# fliS (Flagellar secretion chaperone FliS) in Bacillus subtilis [P39739]

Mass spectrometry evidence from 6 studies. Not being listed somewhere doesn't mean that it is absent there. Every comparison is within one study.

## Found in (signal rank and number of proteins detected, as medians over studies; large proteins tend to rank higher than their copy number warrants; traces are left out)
cultured cells | #1100 of 1700 (5 studies, 750 to 1100)

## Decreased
Bacillus subtilis PY79 wild-type cells | 3% ethanol (60 min) vs untreated | 1.6x (n=3)
pellicle biofilm of Bacillus subtilis NCIB 3610 | 20 h vs 8 h of biofilm growth | 4.7x (n=3)
pellicle biofilm of Bacillus subtilis NCIB 3610 | 32 h vs 8 h of biofilm growth | 8.6x (n=3)